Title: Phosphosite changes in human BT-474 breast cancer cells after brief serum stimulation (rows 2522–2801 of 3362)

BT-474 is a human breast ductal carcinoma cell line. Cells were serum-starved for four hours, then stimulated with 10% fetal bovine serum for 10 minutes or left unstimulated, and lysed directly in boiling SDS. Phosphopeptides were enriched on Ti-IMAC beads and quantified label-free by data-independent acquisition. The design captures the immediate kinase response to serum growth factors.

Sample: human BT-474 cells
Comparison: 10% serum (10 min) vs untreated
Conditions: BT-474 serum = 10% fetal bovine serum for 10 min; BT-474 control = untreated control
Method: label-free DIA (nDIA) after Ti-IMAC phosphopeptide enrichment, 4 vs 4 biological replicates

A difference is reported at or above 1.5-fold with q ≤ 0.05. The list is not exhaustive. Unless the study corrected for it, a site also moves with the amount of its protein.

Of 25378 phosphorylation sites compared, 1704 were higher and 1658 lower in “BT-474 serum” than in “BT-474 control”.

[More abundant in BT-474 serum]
Dysbindin (DTNBP1 S11) [Q96EV8]: 2x; Nck-associated protein 5-like (NCKAP5L S440) [Q9HCH0]: 2x; Protein transport protein Sec16A (SEC16A S589) [O15027]: 2x; Lysine-specific demethylase PHF2 (PHF2 S655) [O75151]: 2x; C-Jun-amino-terminal kinase-interacting protein 4 (SPAG9 T292) [O60271]: 2x; Protein POF1B (POF1B S98) [Q8WVV4]: 2x; Protein SCAF11 (SCAF11 S588) [Q99590]: 2x; 5'-AMP-activated protein kinase subunit gamma-2 (PRKAG2 S143) [Q9UGJ0]: 2x; Protein POF1B (POF1B S76) [Q8WVV4]: 2x; Protein numb homolog (NUMB S634) [P49757]: 2x; Histone-lysine N-methyltransferase 2D (KMT2D S2260) [O14686]: 2x; Zinc finger protein 219 (ZNF219 S10) [Q9P2Y4]: 2x; Protein Wiz (WIZ S1151) [O95785]: 2x; Cadherin EGF LAG seven-pass G-type receptor 1 (CELSR1 S2764) [Q9NYQ6]: 2x; COMM domain-containing protein 10 (COMMD10 S155) [Q9Y6G5]: 2x; Insulin receptor substrate 1 (IRS1 S1005) [P35568]: 2x; Targeting protein for Xklp2 (TPX2 S125) [Q9ULW0]: 2x; Chromodomain-helicase-DNA-binding protein 8 (CHD8 T278) [Q9HCK8]: 2x; Lysine-specific demethylase 2A (KDM2A S883) [Q9Y2K7]: 2x; M-phase inducer phosphatase 2 (CDC25B S353) [P30305]: 2x; cAMP-dependent protein kinase type II-alpha regulatory subunit (PRKAR2A S58) [P13861]: 2x; Transcription intermediary factor 1-beta (TRIM28 S489) [Q13263]: 2x; Homeobox protein TGIF2 (TGIF2 S153) [Q9GZN2]: 2x; Protein TANC1 (TANC1 S465) [Q9C0D5]: 2x.
Zyxin (ZYX S7) [Q15942]: 2x; Eukaryotic translation initiation factor 4B (EIF4B S16) [P23588]: 2x; Epidermal growth factor receptor kinase substrate 8-like protein 2 (EPS8L2 S570) [Q9H6S3]: 2x; HAUS augmin-like complex subunit 6 (HAUS6 S805) [Q7Z4H7]: 1.9x; Nuclear mitotic apparatus protein 1 (NUMA1 S1969) [Q14980]: 1.9x; Rho guanine nucleotide exchange factor 12 (ARHGEF12 T1148) [Q9NZN5]: 1.9x; Histone-lysine N-methyltransferase 2D (KMT2D S2274) [O14686]: 1.9x; DmX-like protein 1 (DMXL1 S924) [Q9Y485]: 1.9x; Lysine-specific demethylase PHF2 (PHF2 S647 and/or T654) [O75151]: 1.9x; Ras association domain-containing protein 8 (RASSF8 T131) [Q8NHQ8]: 1.9x; Protein strawberry notch homolog 1 (SBNO1 S823) [A3KN83]: 1.9x; G-protein-signaling modulator 1 (GPSM1 S413) [Q86YR5]: 1.9x; Cdc42 effector protein 2 (CDC42EP2 S141) [O14613]: 1.9x; NHS-like protein 3 (NHSL3 S979) [Q9P206]: 1.9x; Neuroblast differentiation-associated protein AHNAK (AHNAK S511) [Q09666]: 1.9x; TSC22 domain family protein 4 (TSC22D4 S158) [Q9Y3Q8]: 1.9x; Ribosomal protein S6 kinase alpha-4 (RPS6KA4 S347) [O75676]: 1.9x; Zinc finger FYVE domain-containing protein 16 (ZFYVE16 S939) [Q7Z3T8]: 1.9x; Bromodomain adjacent to zinc finger domain protein 1A (BAZ1A S1363) [Q9NRL2]: 1.9x; Mitotic interactor and substrate of PLK1 (MISP T287) [Q8IVT2]: 1.9x; Phosphatidylinositol 4,5-bisphosphate 5-phosphatase A (INPP5J S150) [Q15735]: 1.9x; WASH complex subunit 2A (WASHC2A S288) [Q641Q2]: 1.9x; Activity-dependent neuroprotector homeobox protein (ADNP S970) [Q9H2P0]: 1.9x; Nuclear pore complex protein Nup153 (NUP153 S522) [P49790]: 1.9x.
Protein FAM83H (FAM83H S1025) [Q6ZRV2]: 1.9x; RelA-associated inhibitor (PPP1R13L S71) [Q8WUF5]: 1.9x; CREB-regulated transcription coactivator 2 (CRTC2 S136) [Q53ET0]: 1.9x; Histone deacetylase 5 (HDAC5 S498) [Q9UQL6]: 1.9x; Transcriptional enhancer factor TEF-5 (TEAD3 S148) [Q99594]: 1.9x; Disabled homolog 2-interacting protein (DAB2IP S957) [Q5VWQ8]: 1.9x; RANBP2-like and GRIP domain-containing protein 8 (RGPD8 Y1633) [O14715]: 1.9x; GRB10-interacting GYF protein 1 (GIGYF1 S28) [O75420]: 1.9x; 5'-3' DNA helicase ZGRF1 (ZGRF1 S864) [Q86YA3]: 1.9x; Kinetochore-associated protein DSN1 homolog (DSN1 S109) [Q9H410]: 1.9x; Type 1 phosphatidylinositol 4,5-bisphosphate 4-phosphatase (PIP4P1 S162) [Q86T03]: 1.9x; Mitochondrial antiviral-signaling protein (MAVS S408) [Q7Z434]: 1.9x; Cyclin-dependent kinase-like 5 (CDKL5 S377) [O76039]: 1.9x; Mitogen-activated protein kinase 7 (MAPK7 Y221) [Q13164]: 1.9x; Tyrosine-protein kinase ABL1 (ABL1 T852) [P00519]: 1.9x; Neuroepithelial cell-transforming gene 1 protein (NET1 S539) [Q7Z628]: 1.9x; Target of Myb1 membrane trafficking protein (TOM1 S462) [O60784]: 1.9x; Microtubule cross-linking factor 1 (MTCL1 S549) [Q9Y4B5]: 1.9x; Phosphatidylinositol 4,5-bisphosphate 5-phosphatase A (INPP5J S990) [Q15735]: 1.9x; Rho GTPase-activating protein 32 (ARHGAP32 S613) [A7KAX9]: 1.9x; SRC kinase signaling inhibitor 1 (SRCIN1 S513) [Q9C0H9]: 1.9x; 3'-5' RNA helicase YTHDC2 (YTHDC2 S1183) [Q9H6S0]: 1.9x; Neuroblast differentiation-associated protein AHNAK (AHNAK T3716) [Q09666]: 1.9x; Microtubule-associated protein 1B (MAP1B T1788) [P46821]: 1.9x.
Tyrosine-protein kinase BAZ1B (BAZ1B S773) [Q9UIG0]: 1.9x; Triple functional domain protein (TRIO S2459) [O75962]: 1.9x; Triple functional domain protein (TRIO S2455) [O75962]: 1.9x; 26S proteasome non-ATPase regulatory subunit 3 (PSMD3 S430) [O43242]: 1.9x; Probable helicase senataxin (SETX S1663) [Q7Z333]: 1.9x; Tensin-1 (TNS1 S558) [Q9HBL0]: 1.9x; Protein GREB1 (GREB1 S320) [Q4ZG55]: 1.9x; Cyclin-dependent kinase 14 (CDK14 S95) [O94921]: 1.9x; Trinucleotide repeat-containing gene 18 protein (TNRC18 S1878) [O15417]: 1.9x; Sequestosome-1 (SQSTM1 S226) [Q13501]: 1.9x; Serine/arginine repetitive matrix protein 2 (SRRM2 S2690) [Q9UQ35]: 1.9x; Histone-lysine N-methyltransferase SETD2 (SETD2 S754) [Q9BYW2]: 1.9x; Pleckstrin homology domain-containing family A member 7 (PLEKHA7 S871) [Q6IQ23]: 1.9x; GRB2-associated-binding protein 1 (GAB1 S389) [Q13480]: 1.9x; Inner centromere protein (INCENP S894) [Q9NQS7]: 1.9x; Mitogen-activated protein kinase 7 (MAPK7 S731) [Q13164]: 1.9x; Catenin delta-2 (CTNND2 S415) [Q9UQB3]: 1.9x; Protein Shroom3 (SHROOM3 S913) [Q8TF72]: 1.9x; Apoptotic chromatin condensation inducer in the nucleus (ACIN1 S132) [Q9UKV3]: 1.9x; FYVE, RhoGEF and PH domain-containing protein 1 (FGD1 S82) [P98174]: 1.9x; tRNA (cytidine(32)/guanosine(34)-2'-O)-methyltransferase (FTSJ1 S271) [Q9UET6]: 1.9x; Caskin-2 (CASKIN2 S471) [Q8WXE0]: 1.8x; Serine/threonine-protein kinase D3 (PRKD3 S216) [O94806]: 1.8x; Palladin (PALLD S766) [Q8WX93]: 1.8x.
Rho guanine nucleotide exchange factor 17 (ARHGEF17 S395) [Q96PE2]: 1.8x; Microtubule cross-linking factor 2 (MTCL2 S1558) [O94964]: 1.8x; Sickle tail protein homolog (KIAA1217 S1551) [Q5T5P2]: 1.8x; Peroxisomal biogenesis factor 19 (PEX19 S35) [P40855]: 1.8x; Calmodulin-regulated spectrin-associated protein 2 (CAMSAP2 S1019) [Q08AD1]: 1.8x; DNA replication licensing factor MCM3 (MCM3 S160) [P25205]: 1.8x; Myocardin-related transcription factor A (MRTFA S511) [Q969V6]: 1.8x; Protein scribble homolog (SCRIB T1342) [Q14160]: 1.8x; General transcription factor 3C polypeptide 1 (GTF3C1 S1868) [Q12789]: 1.8x; Trafficking protein particle complex subunit 14 (TRAPPC14 S546) [Q8WVR3]: 1.8x; DDB1- and CUL4-associated factor 15 (DCAF15 S359) [Q66K64]: 1.8x; Protein PRRC2B (PRRC2B S1153) [Q5JSZ5]: 1.8x; C-Jun-amino-terminal kinase-interacting protein 4 (SPAG9 S203) [O60271]: 1.8x; Galectin-related protein (LGALSL S25) [Q3ZCW2]: 1.8x; Transmembrane protein 131 (TMEM131 S1863) [Q92545]: 1.8x; Dual specificity mitogen-activated protein kinase kinase 2 (MAP2K2 S306) [P36507]: 1.8x; Rab3 GTPase-activating protein non-catalytic subunit (RAB3GAP2 S450) [Q9H2M9]: 1.8x; Echinoderm microtubule-associated protein-like 3 (EML3 S198) [Q32P44]: 1.8x; Serine/threonine-protein kinase ATR (ATR S435) [Q13535]: 1.8x; DmX-like protein 2 (DMXL2 S2399) [Q8TDJ6]: 1.8x; Ubiquitin carboxyl-terminal hydrolase 24 (USP24 S2077) [Q9UPU5]: 1.8x; Zinc finger protein 638 (ZNF638 S383) [Q14966]: 1.8x; Retinoblastoma-associated protein (RB1 T625) [P06400]: 1.8x; G-patch domain and KOW motifs-containing protein (GPKOW T216) [Q92917]: 1.8x.
Histone-lysine N-methyltransferase 2D (KMT2D S3986) [O14686]: 1.8x; Uncharacterized protein KIAA1671 (KIAA1671 S1744) [Q9BY89]: 1.8x; Mitogen-activated protein kinase 3 (MAPK3 Y204) [P27361]: 1.8x; Protein Shroom3 (SHROOM3 S816) [Q8TF72]: 1.8x; ETS translocation variant 3 (ETV3 S139) [P41162]: 1.8x; Zinc finger CCHC domain-containing protein 8 (ZCCHC8 S658) [Q6NZY4]: 1.8x; PHD finger protein 23 (PHF23 S150) [Q9BUL5]: 1.8x; Ubiquitin-associated protein 2 (UBAP2 S432) [Q5T6F2]: 1.8x; ATP-dependent RNA helicase DDX42 (DDX42 S754) [Q86XP3]: 1.8x; Mitochondrial outer membrane protein SLC25A46 (SLC25A46 Y73) [Q96AG3]: 1.8x; Zinc finger protein 292 (ZNF292 S1159) [O60281]: 1.8x; Amyloid beta precursor protein binding family B member 2 (APBB2 S330) [Q92870]: 1.8x; Phosphatidylinositol 4-phosphate 3-kinase C2 domain-containing subunit alpha (PIK3C2A S1553) [O00443]: 1.8x; Nuclear pore complex protein Nup214 (NUP214 T1156) [P35658]: 1.8x; Probable helicase senataxin (SETX S642) [Q7Z333]: 1.8x; Chromodomain-helicase-DNA-binding protein 2 (CHD2 S1728) [O14647]: 1.8x; Cell cycle and apoptosis regulator protein 2 (CCAR2 S124) [Q8N163]: 1.8x; Myocardin-related transcription factor B (MRTFB S921) [Q9ULH7]: 1.8x; Formin-like protein 2 (FMNL2 S1016) [Q96PY5]: 1.8x; ATP-dependent RNA helicase DHX15 (DHX15 S15) [O43143]: 1.8x.

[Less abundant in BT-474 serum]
Centrosomal protein of 170 kDa protein B (CEP170B S1040) [Q9Y4F5]: 2x; Methylcytosine dioxygenase TET3 (TET3 S801) [O43151]: 2x; Stonin-2 (STON2 S358) [Q8WXE9]: 2x; Homeodomain-interacting protein kinase 1 (HIPK1 S872) [Q86Z02]: 2x; PHD finger protein 23 (PHF23 S64) [Q9BUL5]: 2x; Stromal interaction molecule 2 (STIM2 S640) [Q9P246]: 2x; TLR4 interactor with leucine rich repeats (TRIL T744) [Q7L0X0]: 2x; Dual specificity protein phosphatase 8 (DUSP8 S395) [Q13202]: 2x; NEDD4-binding protein 3 (N4BP3 S176) [O15049]: 2x; Retinoic acid-induced protein 2 (RAI2 S473) [Q9Y5P3]: 2x; Centromere protein F (CENPF S2417) [P49454]: 2x; Signal-induced proliferation-associated 1-like protein 3 (SIPA1L3 S391) [O60292]: 2x; Gem-associated protein 5 (GEMIN5 S757) [Q8TEQ6]: 2x; Alpha-endosulfine (ENSA S67) [O43768]: 2x; Serine-rich coiled-coil domain-containing protein 1 (CCSER1 S649) [Q9C0I3]: 2x; Neurogenic locus notch homolog protein 2 (NOTCH2 T1716) [Q04721]: 2x; Dihydrolipoyllysine-residue succinyltransferase component of 2-oxoglutarate dehydrogenase complex, mitochondrial (DLST S81) [P36957]: 2x; Nuclear pore complex protein Nup214 (NUP214 S430) [P35658]: 2x; AT-rich interactive domain-containing protein 4A (ARID4A S676) [P29374]: 2x; DNA polymerase delta subunit 3 (POLD3 S458) [Q15054]: 2x; Probable helicase senataxin (SETX Y1681) [Q7Z333]: 2x; Desmoglein-2 (DSG2 Y968) [Q14126]: 2x; Sarcoplasmic/endoplasmic reticulum calcium ATPase 2 (ATP2A2 S38) [P16615]: 2x; Receptor tyrosine-protein kinase erbB-2 (ERBB2 S1054) [P04626]: 2x.
Tonsoku-like protein (TONSL S905) [Q96HA7]: 2x; MARCKS-related protein (MARCKSL1 S104) [P49006]: 2x; Protein LBH (LBH S63) [Q53QV2]: 2x; RNA N(6)-adenosine-methyltransferase METTL16 (METTL16 S329) [Q86W50]: 2x; Protein capicua homolog (CIC S1811) [Q96RK0]: 2x; 1-phosphatidylinositol 4,5-bisphosphate phosphodiesterase gamma-1 (PLCG1 Y771) [P19174]: 2x; Adenomatous polyposis coli protein (APC S2129) [P25054]: 2x; Neuron navigator 2 (NAV2 S1191) [Q8IVL1]: 2x; Protein Daple (CCDC88C S1806) [Q9P219]: 2x; Receptor tyrosine-protein kinase erbB-2 (ERBB2 Y1139) [P04626]: 2x; Inactive rhomboid protein 1 (RHBDF1 S92) [Q96CC6]: 1.9x; Calcium/calmodulin-dependent protein kinase type II subunit gamma (CAMK2G T369) [Q13555]: 1.9x; Serine/threonine-protein kinase N2 (PKN2 S302) [Q16513]: 1.9x; Ribosomal protein S6 kinase beta-2 (RPS6KB2 S468) [Q9UBS0]: 1.9x; Vigilin (HDLBP S11) [Q00341]: 1.9x; Microtubule-actin cross-linking factor 1, isoforms 1/2/3/4/5 (MACF1 S6967) [Q9UPN3]: 1.9x; Fibroblast growth factor receptor 4 (FGFR4 Y754) [P22455]: 1.9x; Histone acetyltransferase KAT7 (KAT7 S138) [O95251]: 1.9x; GTPase-activating protein and VPS9 domain-containing protein 1 (GAPVD1 S902) [Q14C86]: 1.9x; RelA-associated inhibitor (PPP1R13L S84) [Q8WUF5]: 1.9x; Protein phosphatase 1 regulatory subunit 3D (PPP1R3D S25) [O95685]: 1.9x; Melanophilin (MLPH S574) [Q9BV36]: 1.9x; Rap guanine nucleotide exchange factor 2 (RAPGEF2 S1159) [Q9Y4G8]: 1.9x; Ubiquitin carboxyl-terminal hydrolase 32 (USP32 S1361) [Q8NFA0]: 1.9x.
Myocardin-related transcription factor A (MRTFA T450) [Q969V6]: 1.9x; Zinc finger protein with KRAB and SCAN domains 1 (ZKSCAN1 S359) [P17029]: 1.9x; Uncharacterized protein KIAA0930 (KIAA0930 S267) [Q6ICG6]: 1.9x; Microtubule-associated serine/threonine-protein kinase 4 (MAST4 S2520) [O15021]: 1.9x; Pecanex-like protein 3 (PCNX3 S505) [Q9H6A9]: 1.9x; Metal transporter CNNM1 (CNNM1 Y856) [Q9NRU3]: 1.9x; Apoptosis-stimulating of p53 protein 2 (TP53BP2 S458) [Q13625]: 1.9x; Putative transcription factor Ovo-like 1 (OVOL1 S264) [O14753]: 1.9x; Protein PRRC2B (PRRC2B S288) [Q5JSZ5]: 1.9x; Protein scribble homolog (SCRIB S1306) [Q14160]: 1.9x; Bridge-like lipid transfer protein family member 3B (BLTP3B S935) [A0JNW5]: 1.9x; Protein phosphatase 1 regulatory subunit 29 (ELFN2 S472) [Q5R3F8]: 1.9x; Calmodulin-regulated spectrin-associated protein 2 (CAMSAP2 S1313) [Q08AD1]: 1.9x; Glycogen synthase kinase-3 beta (GSK3B S25) [P49841]: 1.9x; ADP-ribosylation factor 6 (ARF6 S38) [P62330]: 1.9x; Neuroblast differentiation-associated protein AHNAK (AHNAK S4386) [Q09666]: 1.9x; SHC-transforming protein 1 (SHC1 S139) [P29353]: 1.9x; Early estrogen-induced gene 1 protein (EEIG1 T261) [Q5T9C2]: 1.9x; TBC1 domain family member 22B (TBC1D22B S154) [Q9NU19]: 1.9x; Disks large homolog 1 (DLG1 S232) [Q12959]: 1.9x; Neurobeachin-like protein 2 (NBEAL2 S759) [Q6ZNJ1]: 1.9x; Hyccin 2 (HYCC2 S442) [Q8IXS8]: 1.9x; Dual E2 ubiquitin-conjugating enzyme/E3 ubiquitin-protein ligase BIRC6 (BIRC6 S3937) [Q9NR09]: 1.9x; Neuroblast differentiation-associated protein AHNAK (AHNAK S1856) [Q09666]: 1.9x.
Neuroblast differentiation-associated protein AHNAK (AHNAK S1923) [Q09666]: 1.9x; Neuroblast differentiation-associated protein AHNAK (AHNAK S1990) [Q09666]: 1.9x; Neuroblast differentiation-associated protein AHNAK (AHNAK S2118) [Q09666]: 1.9x; Neuroblast differentiation-associated protein AHNAK (AHNAK S1654) [Q09666]: 1.9x; Neuroblast differentiation-associated protein AHNAK (AHNAK S1196) [Q09666]: 1.9x; Neuroblast differentiation-associated protein AHNAK (AHNAK S819) [Q09666]: 1.9x; BCAS3 microtubule associated cell migration factor (BCAS3 S886) [Q9H6U6]: 1.9x; Bcl-2-associated transcription factor 1 (BCLAF1 Y219) [Q9NYF8]: 1.9x; Tumor protein D53 (TPD52L1 S135) [Q16890]: 1.9x; Transcription factor HIVEP2 (HIVEP2 S769) [P31629]: 1.9x; CRACD-like protein (CRACDL S609) [Q6NV74]: 1.9x; Microtubule-associated serine/threonine-protein kinase 4 (MAST4 S1467) [O15021]: 1.9x; Neuroblast differentiation-associated protein AHNAK (AHNAK S332) [Q09666]: 1.9x; Little elongation complex subunit 2 (ICE2 S416) [Q659A1]: 1.9x; Cyclin-dependent kinase 17 (CDK17 S75) [Q00537]: 1.9x; Microtubule-associated protein 1S (MAP1S S731) [Q66K74]: 1.9x; PDZ domain-containing protein 2 (PDZD2 S2419) [O15018]: 1.9x; CAP-Gly domain-containing linker protein 1 (CLIP1 T287) [P30622]: 1.9x; Neurabin-2 (PPP1R9B S100) [Q96SB3]: 1.9x; Centrosomal protein of 170 kDa (CEP170 S446) [Q5SW79]: 1.9x; Zinc finger protein 524 (ZNF524 S5) [Q96C55]: 1.9x; Mitotic interactor and substrate of PLK1 (MISP S543) [Q8IVT2]: 1.9x; Little elongation complex subunit 1 (ICE1 T1642) [Q9Y2F5]: 1.9x; Neuroblast differentiation-associated protein AHNAK (AHNAK S4522) [Q09666]: 1.9x.
Methyl-CpG-binding domain protein 1 (MBD1 S464) [Q9UIS9]: 1.8x; Neuroblast differentiation-associated protein AHNAK (AHNAK S3220) [Q09666]: 1.8x; Keratinocyte differentiation factor 1 (KDF1 S158) [Q8NAX2]: 1.8x; Kinesin-like protein KIF18B (KIF18B S639) [Q86Y91]: 1.8x; Phosphofurin acidic cluster sorting protein 2 (PACS2 S331) [Q86VP3]: 1.8x; Tumor protein D53 (TPD52L1 S174) [Q16890]: 1.8x; FERM domain-containing protein 8 (FRMD8 S446) [Q9BZ67]: 1.8x; Neuroblast differentiation-associated protein AHNAK (AHNAK S5739) [Q09666]: 1.8x; Rho guanine nucleotide exchange factor 10 (ARHGEF10 S379) [O15013]: 1.8x; Adipogenesis regulatory factor (ADIRF S22) [Q15847]: 1.8x; Triple functional domain protein (TRIO S1258) [O75962]: 1.8x; Regulation of nuclear pre-mRNA domain-containing protein 2 (RPRD2 S1185) [Q5VT52]: 1.8x; Mitotic checkpoint serine/threonine-protein kinase BUB1 beta (BUB1B S1043) [O60566]: 1.8x; Inactive rhomboid protein 2 (RHBDF2 S90) [Q6PJF5]: 1.8x; Large ribosomal subunit protein eL24 (RPL24 T83) [P83731]: 1.8x; Pumilio homolog 2 (PUM2 S102) [Q8TB72]: 1.8x; Neuroblast differentiation-associated protein AHNAK (AHNAK Y715) [Q09666]: 1.8x; Transcription factor HIVEP3 (HIVEP3 S1012) [Q5T1R4]: 1.8x; Dynactin subunit 2 (DCTN2 T198) [Q13561]: 1.8x; Actin maturation protease (ACTMAP S14) [Q5BKX5]: 1.8x; Pleckstrin homology domain-containing family A member 6 (PLEKHA6 S854) [Q9Y2H5]: 1.8x; 182 kDa tankyrase-1-binding protein (TNKS1BP1 S221) [Q9C0C2]: 1.8x; Centromere protein C (CENPC S384) [Q03188]: 1.8x; Signal-induced proliferation-associated 1-like protein 3 (SIPA1L3 S1559) [O60292]: 1.8x.
R3H domain-containing protein 1 (R3HDM1 S973) [Q15032]: 1.8x; Protein scribble homolog (SCRIB S1309) [Q14160]: 1.8x; Protein Smaug homolog 2 (SAMD4B S238) [Q5PRF9]: 1.8x; 1-phosphatidylinositol 3-phosphate 5-kinase (PIKFYVE S318) [Q9Y2I7]: 1.8x; MICAL-like protein 2 (MICALL2 S249) [Q8IY33]: 1.8x; NHS-like protein 3 (NHSL3 S858) [Q9P206]: 1.8x; Calcium/calmodulin-dependent protein kinase type II subunit gamma (CAMK2G T287) [Q13555]: 1.8x; Homeobox protein MSX-2 (MSX2 S123) [P35548]: 1.8x; Protein Daple (CCDC88C S1961) [Q9P219]: 1.8x; Histone-lysine N-methyltransferase SETD1A (SETD1A T1185) [O15047]: 1.8x; C2 domain-containing protein 3 (C2CD3 S554) [Q4AC94]: 1.8x; Rho GTPase-activating protein 32 (ARHGAP32 S904) [A7KAX9]: 1.8x; Membrane-associated phosphatidylinositol transfer protein 1 (PITPNM1 S300) [O00562]: 1.8x; Kalirin (KALRN T1913) [O60229]: 1.8x; Parathymosin (PTMS S5) [P20962]: 1.8x; Unconventional myosin-IXb (MYO9B S1267) [Q13459]: 1.8x; Protein ITPRID2 (ITPRID2 S737) [P28290]: 1.8x; Adenomatous polyposis coli protein (APC S2724) [P25054]: 1.8x; Testis-expressed protein 2 (TEX2 S222) [Q8IWB9]: 1.8x; Serine/threonine-protein kinase WNK2 (WNK2 S1889) [Q9Y3S1]: 1.8x.